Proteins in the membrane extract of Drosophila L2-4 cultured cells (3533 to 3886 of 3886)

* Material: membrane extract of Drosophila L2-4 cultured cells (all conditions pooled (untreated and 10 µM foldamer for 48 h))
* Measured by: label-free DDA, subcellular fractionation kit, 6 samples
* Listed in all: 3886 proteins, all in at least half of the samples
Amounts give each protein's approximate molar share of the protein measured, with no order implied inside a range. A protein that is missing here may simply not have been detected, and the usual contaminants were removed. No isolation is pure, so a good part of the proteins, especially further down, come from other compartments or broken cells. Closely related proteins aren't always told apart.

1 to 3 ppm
* alpha-Cat, Catenin alpha [P35220]
* Amph, Endophilin-A [A0A0B4KFR7]
* anon-EST:fe1H12, Uncharacterized protein, isoform E [A8DYI9]
* ApepP, Xaa-Pro aminopeptidase ApepP [Q9VJG0]
* Apoltp, Apolipoprotein lipid transfer particle [Q7KTG2]
* Arglu1, Arginine and glutamate-rich protein 1 [Q9VL63]
* Arp6, Actin-related protein 6 [P45890]
* asl, Asterless [Q9VNE4]
* Asun, Protein asunder [Q9VEX5]
* Atg2, Autophagy-related 2, isoform A [Q9VZX7]
* ATP7, P-type Cu(+) transporter [Q9VYT4]
* aub, Protein aubergine [O76922]
* BcDNA:LD21969, Uncharacterized protein, isoform B [Q9VI18]
* bdg, Sodium-dependent transporter bedraggled [Q0E961]
* Best1, Bestrophin homolog [Q9V3J6]
* beta-Man, Beta-Mannosidase, isoform F [Q0KIE6]
* bigmax, Bigmax [Q9VB47]
* bon, Bonus, isoform D [A0A0B4KH12]
* Br140, Bromodomain-containing protein homolog [Q7JVP4]
* btz, Protein CASC3 [Q9VB04]
* cact, NF-kappa-B inhibitor cactus [Q03017]
* Caf1-105, Chromatin assembly factor 1, p105 subunit [A1Z898]
* Cdk8, Cyclin-dependent kinase 8 [Q9VT57]
* cg, Combgap, isoform F [A8DYD3]
* CG10428, Glutathione S-transferase C-terminal domain-containing protein homolog [Q9VJ34]
* cg10466, RNA-binding motif protein, X-linked 2 [Q9VIS0]
* CG12084, Protein zer-1 homolog [Q9W0E8]
* CG1295, Uncharacterized protein, isoform C [M9MRV7]
* CG13372, LD21943p [Q9I7Z8]
* CG1657, Receptor-mediated endocytosis protein 6 homolog [Q9VZ08]
* CG17465, Uncharacterized protein, isoform C [B7YZY0]
* CG17683, Probable cytosolic Fe-S cluster assembly factor CG17683 [Q8SYS7]
* CG18479, protein-tyrosine-phosphatase [Q0KI81]
* CG32795, Transmembrane protein 120 homolog [Q9U1M2]
* CG4751, MPN domain-containing protein CG4751 [Q9VKJ1]
* CG5741, Uncharacterized protein, isoform A [M9PEK7]
* CG6729, Nonsense-mediated mRNA decay factor SMG8 [Q9VKQ6]
* CG7371-RA, Vacuolar protein sorting-associated protein 52 homolog [Q9VMQ8]
* CG7766, Probable phosphorylase b kinase regulatory subunit alpha [Q9W391]
* CG7824-RC, LD30465p1 [Q7JRK6]
* cg7879, FI22004p1 [Q9W0D6]
* CG8079-RB, Uncharacterized protein, isoform C [A0A0B4LFE2]
* CG8202, VPS35 endosomal protein sorting factor-like [Q9VHM2]
* CG8475, Probable phosphorylase b kinase regulatory subunit beta [Q9VLS1]
* CG9213, CWF19-like protein 2 homolog [Q9VXT5]
* cg9346, U2 snRNP-associated SURP motif-containing protein [Q9W2N6]
* CG9545, Uncharacterized protein, isoform B [A8DYW1]
* CG9561, SD20656p [Q0IGP7]
* Chd1, Chromodomain-helicase-DNA-binding protein 1 [Q7KU24]
* ClC-c, Chloride channel protein [Q8IQN2]
* cmb, Combover, isoform D [M9PFE5]
* cmet, CENP-meta, isoform F [M9PFL9]
* Cpsf160, Cleavage and polyadenylation specificity factor subunit 1 [Q9V726]
* crm, EG:95B7.9 protein [O76912]
* crol, Crooked legs, isoform F [M9PD94]
* Cyp6a22, Cytochrome P450 6a22 [Q9V769]
* Cyp6a8, Cytochrome P450 6a8 [Q27593]
* D12, D12 [Q9VLL1]
* D19A, D19A [Q9VRV5]
* D19B, D19B [Q9VRV4]
* daed, Daedalus, isoform B [M9PB07]
* dgt1, KAT8 regulatory NSL complex subunit 2 [Q9VAF4]
* Dhc1, Uncharacterized protein, isoform E [Q9VH97]
* dl, Embryonic polarity protein dorsal [P15330]
* Dmel\CG10600, Uncharacterized protein, isoform C [M9PG55]
* Dmel\CG10809, Ankyrin repeat domain-containing protein 54 [Q9VT59]
* Dmel\CG10927, LD07624p [Q7K157]
* Dmel\CG11883, LD42374p [Q8T008]
* Dmel\CG11929, Uncharacterized protein, isoform B [X2JD52]
* Dmel\CG11970, BcDNA.LD23876 [Q9Y0Z1]
* Dmel\CG12093, AT02196p [Q9VZX8]
* Dmel\CG12237, LP01149p [Q9VWF0]
* Dmel\CG12746, RE23632p [Q8IGV3]
* Dmel\CG14450, RE67859p [Q9VNR9]
* Dmel\CG14650, LD26442p [Q9VN28]
* Dmel\CG15561, G-patch domain-containing protein [Q9V9Z8]
* Dmel\CG2926, PHD and RING finger domain-containing protein 1 [Q9VNE0]
* Dmel\CG30389, Uncharacterized protein, isoform A [Q0E901]
* Dmel\CG3744, Uncharacterized protein, isoform E [Q9VC20]
* Dmel\CG42672, Ankyrin repeat-rich membrane spanning, isoform L [B7YZM7]
* Dmel\CG4554, DRIM domain-containing protein [Q9W246]
* Dmel\CG4884, MIP05919p [Q9VAX9]
* Dmel\CG5276, CG5276 protein [Q9VGN8]
* Dmel\CG5664, RE31086p [Q9VP36]
* Dmel\CG5742, LD29875p [Q7K3G2]
* Dmel\CG5877, Uncharacterized protein, isoform A [Q9VXW9]
* Dmel\CG6700, Uncharacterized protein, isoform A [Q9VKP5]
* Dmel\CG6843, Cir_N domain-containing protein [Q9VVU4]
* Dmel\CG7536, LD30826p [Q9VWZ2]
* Dmel\CG7974, GM02612p [Q9W0A9]
* Dmel\CG8034, Uncharacterized protein, isoform A [Q9VWJ1]
* Dmel\CG8435, Splicing factor YJU2 [Q7JVH0]
* Dmel\CG8929, Uncharacterized protein, isoform C [A1ZBT6]
* Dmel\CG9114, LD21606p [Q9VXW5]
* Dmel\CG9123, FI12409p [Q9VXW4]
* Dmel\CG9356, GH05665p [Q9VHE3]
* Dmel\CG9636, Uncharacterized protein, isoform D [Q7KSV7]
* dome, Cytokine receptor [Q9VWE0]
* EDTP, BcDNA.LD23181 [Q9NDR1]
* EG:100G10.1, EG:100G10.1 protein [O76861]
* EG:34F3.4, HEAT repeat-containing protein 6 [Q9W5D3]
* eIF4G2, Eukaryotic translation initiation factor 4G2, isoform A [Q9VCH1]
* Elys, Protein ELYS homolog [Q9VWE6]
* enc, Protein encore [Q8MSX1]
* Evi5, Ecotropic viral integration site 5 ortholog [Q9VYY9]
* exu, Maternal protein exuperantia [P28750]
* fdl, Probable beta-hexosaminidase fdl [Q8WSF3]
* Fip1, FIP1-like 1 protein [Q9VN31]
* Flacc, Fl(2)d-associated complex component [Q9VWN4]
* fliI, Protein flightless-1 [Q24020]
* fzy, Cell division cycle protein 20 homolog [Q24044]
* Gas41, YEATS domain-containing protein 4 [Q9VM63]
* Gasz, GH09064p [Q7K5K0]
* GCC88, GRIP and coiled-coil domain containing 88 kDa [Q9VGR1]
* Gem3, RNA helicase [Q9V3C4]
* Grip71, Grip71 [Q9VJ57]
* gwl, Microtubule-associated serine/threonine-protein kinase-like [Q95TN8]
* Hakai, E3 ubiquitin-protein ligase Hakai [M9PBE2]
* Hel89B, Helicase 89B, isoform B [Q9VF02]
* Helz, Helicase with zinc finger, isoform B [Q9VUH9]
* Hmg-2, High mobility group protein 2 [Q9W2K8]
* hob, Protein hobbit [Q9VZS7]
* HP5, Heterochromatin protein 5, isoform B [Q9VYY7]
* Hsl, Hormone-sensitive lipase, isoform A [Q7JR83]
* htk, Hat-trick, isoform D [Q9VWP5]
* Ibf2, Insulator binding factor 2 [Q9VHG6]
* Idgf3, Chitinase-like protein Idgf3 [Q8MLZ7]
* Irk1, Inwardly rectifying potassium channel 1, isoform C [E1JIU2]
* Kdm2, JmjC domain-containing histone demethylation protein 1 [Q9VHH9]
* Ku80, ATP-dependent DNA helicase II subunit 2 [Q9I7M8]
* l(2)37Cd, Lethal (2) 37Cd [Q9VIZ2]
* l(3)76BDm, FI18195p1 [Q9VW22]
* lat, Origin recognition complex subunit 3 [Q7K2L1]
* loco, Regulator of G-protein signaling loco [Q9VCX1]
* Lrch, Leucine-rich repeat and calponin homology domain-containing protein [Q960C5]
* MAGE, MAGE [Q9I7L4]
* mbt, Serine/threonine-protein kinase PAK mbt [Q9VXE5]
* mdcds_8484, Serine/threonine-protein kinase 11-interacting protein [Q9VMK9]
* MED15, Mediator of RNA polymerase II transcription subunit 15 [Q9Y149]
* MED27, Mediator of RNA polymerase II transcription subunit 27 [Q9VNG0]
* MESR4, Misexpression suppressor of ras 4, isoform D [A0A0B4LGV3]
* Mf, MIP06926p [Q9VFC6]
* mIF2, FI21480p1 [Q9VAV2]
* Mipp2, 2,3-bisphosphoglycerate 3-phosphatase [Q9W438]
* msl-3, Protein male-specific lethal-3 [P50536]
* mus101, Mutagen-sensitive 101 [Q9VY97]
* mus201, FI23547p1 [Q4U2Q5]
* Myb, Myb protein [P04197]
* Naa35, N-alpha-acetyltransferase 35, NatC auxiliary subunit homolog [Q9W1A2]
* nbs, Nibrin [M9NF67]
* NC2alpha, Negative cofactor 2alpha [Q9W2E3]
* NC2beta, Protein Dr1 [Q9VJQ5]
* Nuak, FI03914p [Q7KSS0]
* nxf2, Nuclear RNA export factor 2 [Q9VV73]
* Odj, LD33778p [Q9VEF0]
* Orc4, Origin recognition complex subunit 4 [Q9W102]
* PAN2, PAN2-PAN3 deadenylation complex catalytic subunit PAN2 [A1Z7K9]
* Panx, Protein panoramix [Q9W2H9]
* pbl, MIP14634p [D2NUE8]
* Pc, Polycomb group protein Pc [P26017]
* Pez, Pez, isoform A [Q9V3V3]
* phr, DNA photolyase [Q7JY97]
* PI4KIIIalpha, 1-phosphatidylinositol 4-kinase [Q9W4X4]
* pita, Zinc finger protein pita [Q95RQ8]
* Polr3A, DNA-directed RNA polymerase subunit [A8JUY3]
* Polr3C, DNA-directed RNA polymerase III subunit RPC3 [Q9VG60]
* Prp5, RNA helicase [Q9VXW2]
* Ptp69D, Tyrosine-protein phosphatase 69D [P16620]
* Pvf2, PDGF-and VEGF-related factor 2 [Q9VM43]
* qkr58E-3, QKR58E-3 [O44434]
* Rb97D, Ribonucleoprotein RB97D [Q02926]
* Rbsn-5, LD29542p [Q9VLS5]
* Rcc1, Regulator of chromosome condensation [P25171]
* rdog, LD17001p [Q961D3]
* rgn, BcDNA.GH11973 [Q9Y102]
* RhoGAP18B, Rho GTPase activating protein at 18B, isoform C [Q9VWL7]
* RhoGAP19D, Rho GTPase activating protein at 19D, isoform B [E1JJS2]
* RhoGAPp190, Rho GTPase-activating protein 190 [Q9VX32]
* Rif1, Telomere-associated protein RIF1 [Q9XZ34]
* Rlb1, Rlb1 [Q27411]
* Rtel1, Regulator of telomere elongation helicase 1 homolog [Q9W484]
* S6kII, Non-specific serine/threonine protein kinase [Q9VR61]
* SA1, LD34181p [Q9VM62]
* sax, Receptor protein serine/threonine kinase [Q95U21]
* Sbf, SET domain binding factor, isoform B [Q7KSP6]
* SDS3, FI07430p [Q9VWG2]
* Sema2a, Semaphorin-2A [Q24323]
* Sep5, Septin [Q7KLG8]
* Setx, Uncharacterized protein, isoform B [B7Z0D7]
* Sfmbt, Polycomb protein Sfmbt [Q9VK33]
* Sirt2, NAD-dependent protein deacetylase Sirt2 [Q9I7I7]
* Smr, Smrter, isoform D [Q9VYK0]
* Snup, Snurportin-1 [B7Z0I7]
* Spc105R, Spc105-related, isoform A [Q9VPB2]
* spdi, FI18193p1 [Q0KHX7]
* spg, Sponge, isoform D [B7Z0R2]
* spn-A, DNA repair protein Rad51 homolog [Q27297]
* stc, Protein shuttle craft [P40798]
* Su(var)2-10, LD27861p [Q9XYM5]
* Svil, Supervillin, isoform AE [X2JAM4]
* TAF1B, TATA box-binding protein-associated factor RNA polymerase I subunit B [Q9VH20]
* TAF1C-like, LD41005p [Q9W2G5]
* Taf4, Transcription initiation factor TFIID subunit 4 [P47825]
* Taf5, Transcription initiation factor TFIID subunit 5 [P49846]
* tgo, Aryl hydrocarbon receptor nuclear translocator homolog [O15945]
* THADA, tRNA (32-2'-O)-methyltransferase regulator THADA [Q9VWB9]
* timeout, Timeout [Q8INH7]
* Tl, Protein toll [P08953]
* Tmem43, Transmembrane protein 43 homolog [Q9VSB9]
* TTLL4A, Tubulin tyrosine ligase-like 4A, isoform K [M9NCT3]
* ush, Zinc finger protein ush [Q9VPQ6]
* Usp47, Ubiquitin carboxyl-terminal hydrolase 47 [Q24574]
* ValRS-m, Valyl-tRNA synthetase [Q9VSR7]
* Vang, Vang-like protein [A1Z7N9]
* Vps13B, Vacuolar protein sorting 13B, isoform A [Q9VAD3]
* Vps16A, Vacuolar protein sorting-associated protein 16 homolog [Q9VHG1]
* Vps16B, Vacuolar protein sorting-associated protein 16B [Q9VAG4]
* vret, Protein vreteno [Q9VCU7]
* Xpc, DNA repair protein complementing XP-C cells homolog [Q24595]
* Zcchc7, Zinc finger CCHC-type containing 7 [Q9VVA9]
* zf30C, LD23102p [Q9VL91]
* Ziz, Zizimin, isoform I [M9PF31]

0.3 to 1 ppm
* Acf1, ATP-dependent chromatin assembly factor large subunit [Q9V9T4]
* Apc2, Adenomatous polyposis coli 2, isoform B [A0A1Z1CN92]
* Atg17, Autophagy-related 17, isoform B [Q7KTS2]
* bark, Protein bark beetle [M9NDE3]
* BEST:LD19244, Uncharacterized protein, isoform B [Q9VID9]
* Brd8, Bromodomain containing 8 [Q9VAM5]
* CenG1A, Centaurin-gamma-1A [Q9NGC3]
* Cenp-C, Centromeric protein-C, isoform B [A0A0B4LGX0]
* CG10057, LD36051p [Q9VBX4]
* CG11572, Uncharacterized protein, isoform B [H9XVM5]
* CG14803, Protein MMS22-like [O46089]
* CG5253, LD12377p [Q9VCX7]
* CG5521, Probable Rho GTPase-activating protein CG5521 [Q9VB98]
* CG6934, Uncharacterized protein, isoform C [A0A0B4JDC8]
* CG7457, Tonsoku-like protein [Q9VSA4]
* CG7956-RA, Spermathreecae, isoform G [Q59DV6]
* ck, Myosin-VIIa [Q9V3Z6]
* cnk, Connector enhancer of KSR protein CNK [Q7KNQ9]
* Cont, Contactin [Q9VN14]
* ct, Homeobox protein cut [P10180]
* ctrip, E3 ubiquitin-protein ligase TRIP12 [A0A0B4LHQ4]
* cwo, Transcription factor cwo [Q9VGZ5]
* DCP2, Decapping protein 2, isoform A [Q9VUU4]
* Dcr-1, Endoribonuclease Dcr-1 [Q9VCU9]
* Dmel\CG11178, LD19061p [Q9VYB2]
* Dmel\CG13605, LP20373p [Q9VCD3]
* Dmel\CG15160, FI24106p1 [Q9VJ77]
* Dmel\CG15747, FI21110p1 [Q9VYE3]
* Dmel\CG2186, Uncharacterized protein, isoform A [Q9VZ60]
* Dmel\CG4887, FI21118p1 [Q9VPY4]
* Dnaaf5, Dynein axonemal assembly factor 5 [Q8INF7]
* dom, Helicase domino [Q9NDJ2]
* dor, Vacuolar protein sorting-associated protein 18 homolog [Q24314]
* Dys, Dystrophin, isoforms A/C/F/G/H [Q9VDW6]
* e(y)3, Supporter of activation of yellow protein [Q9VWF2]
* ear, ENL/AF9-related, isoform A [Q9VF92]
* east, EG:133E12.4 protein [O46048]
* egr, Tumor necrosis factor family member eiger [Q8MUJ1]
* enok, Histone acetyltransferase [Q9W1A9]
* Eph, Receptor protein-tyrosine kinase [Q8IMC2]
* Fak, Focal adhesion kinase, isoform F [E1JGM8]
* FBXL8, FI05230p [Q9VAZ0]
* G9a, G9a, isoform A [Q95RU8]
* GATAd, FI19405p1 [Q9VKZ0]
* Girdin, Girdin, isoform B [Q8SX64]
* Gle1, mRNA export factor Gle1 [Q9V4W1]
* Graf, Rho GTPase-activating protein Graf [X2JDY8]
* HIPP1, HP1 and insulator partner protein 1, isoform B [M9PG82]
* Hnf4, Transcription factor HNF-4 homolog [P49866]
* IKKepsilon, FI05319p [Q9V3Y8]
* Inr-a, Pcf11 cleavage and polyadenylation factor subunit, isoform E [A0A0B4LFF9]
* IntS1, Integrator complex subunit 1 [Q9W1C5]
* IntS6, Integrator complex subunit 6 [Q9W485]
* Irc, GH11385p [Q9VEP8]
* Kat60, Katanin p60 ATPase-containing subunit A1 [Q9VN89]
* Klp67A, Kinesin-like protein at 67A, isoform A [Q9VSW5]
* kug, Fat-like cadherin-related tumor suppressor homolog [Q9VW71]
* lgs, Protein BCL9 homolog [Q961D9]
* Lhr, LD09786p [Q95RV3]
* LRP1, LDL receptor protein 1, isoform G [A1Z7C4]
* MED23, Mediator of RNA polymerase II transcription subunit 23 [Q9W1X7]
* MED26, Mediator of RNA polymerase II transcription subunit 26 [Q9V4F9]
* mei-P26, Protein meiotic P26 [M9PH32]
* mxc, Multi sex combs, isoform A [Q9W363]
* Nak, Numb-associated kinase, isoform A [Q9VJ30]
* nolo, No long nerve cord, isoform F [X2JEX4]
* ocm, Over compensating males, isoform A [Q9W198]
* Orc1, Origin recognition complex subunit 1 [O16810]
* pea, ATP-dependent RNA helicase DHX8 [A1Z9L3]
* ph-p, Polyhomeotic-proximal chromatin protein [P39769]
* Pk92B, Apoptotic signal-regulating kinase 1, isoform B [Q7KSB7]
* Pkd2, MIP30126p [Q9VK95]
* PlexB, Plexin-B [Q9V4A7]
* Plp, Pericentrin-like protein, isoform O [M9PFP4]
* pps, Protein partner of snf, isoform A [Q9VG78]
* prg, Zinc finger protein piragua [Q9VLK8]
* Ptp4E, Protein-tyrosine-phosphatase [Q8IRS0]
* puf, Ubiquitin carboxyl-terminal hydrolase puf [Q9VC56]
* Raf, Raf homolog serine/threonine-protein kinase Raf [P11346]
* RasGAP1, GTPase-activating protein [P48423]
* raskol, Ras GTPase-activating protein raskol [Q8T498]
* Rbf2, RE32990p [Q9VF04]
* Reck, FI21605p1 [Q9VUJ2]
* RecQ5, DNA helicase [Q9V433]
* Rel, Nuclear factor NF-kappa-B p110 subunit [Q94527]
* RhoGAP54D, FI17823p1 [A1ZAW3]
* Rlip, RalA-binding protein 1 [Q9VDG2]
* Rpt6R, Regulatory particle triple-A ATPase 6-related [Q9VA54]
* Sap130, Sin3A-associated protein 130, isoform F [M9PI47]
* SCAP, Sterol regulatory element-binding protein cleavage-activating protein [A1Z6J2]
* Set1, Histone-lysine N-methyltransferase SETD1 [Q5LJZ2]
* sip1, Septin-interacting protein 1 [Q9Y103]
* sl, 1-phosphatidylinositol 4,5-bisphosphate phosphodiesterase gamma [Q9VXH3]
* sls, Titin [Q9I7U4]
* Smurf, E3 ubiquitin-protein ligase Smurf1 [Q9V853]
* spri, Protein sprint [Q8MQW8]
* Sptr, Sepiapterin reductase [O76752]
* ssp, LD31163p [Q9VTT3]
* stj, SD07723p [Q7K0H4]
* Su(var)2-HP2, Su(Var)2-HP2, isoform A [A1Z9S6]
* Su(var)3-7, Protein suppressor of variegation 3-7 [P20193]
* Taf1, Transcription initiation factor TFIID subunit 1 [P51123]
* Taf2, Transcription initiation factor TFIID subunit 2 [Q24325]
* tapas, MIP19735p [D5AEP3]
* Tfb1, General transcription factor IIH subunit 1 [Q960E8]
* tud, Protein tudor [P25823]
* Usp20-33, Ubiquitin carboxyl-terminal hydrolase [Q7JW61]
* Utx, Utx histone demethylase, isoform E [M9PCJ7]
* Vps33B, Vacuolar protein sorting 33B [Q9VBR1]
* WASp, RE12101p [Q9VAT0]
* Wdr33, LD24014p [Q9VNG2]
* X11L, LD29081p [Q9VX41]
* xmas, Protein xmas [Q9U3V9]
* Xpd, General transcription and DNA repair factor IIH helicase subunit XPD [Q7KVP9]
* yem, yemanuclein [P25992]
* Zif, LD25151p [Q9VI24]
* Zir, LD20667p [Q9VPI9]

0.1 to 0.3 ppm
* anon-WO0140519.52, LD28380p [Q8SWW4]
* Dmel\CG30069, SAXO downstream of blistered [A1Z9M5]
* dRNF34, Uncharacterized protein, isoform A [A1Z971]
* EMSY, BRCA2-interacting transcriptional repressor EMSY [Q9VQ58]
* l(3)psg2, Lethal (3) persistent salivary gland 2 [Q9VRM6]
* Lig4, DNA ligase 4 [Q9VYA5]
* Lpt, Lost PHDs of trr, isoform B [A0A0B4LGG6]
* mbc, Myoblast city, isoform B [A0A0B4K7Q6]
* Mical, [F-actin]-monooxygenase Mical [Q86BA1]
* nej, Histone acetyltransferase [M9PH39]
* Parp, Poly [ADP-ribose] polymerase [P35875]
* rudhira, Rudhira, isoform C [Q9VYU0]
* tou, Toutatis, isoform A [A1Z8M2]
* Vrp1, GH25793p [Q8SX98]

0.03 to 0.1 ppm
* Mhcl, Myosin heavy chain-like, isoform F [Q0KI66]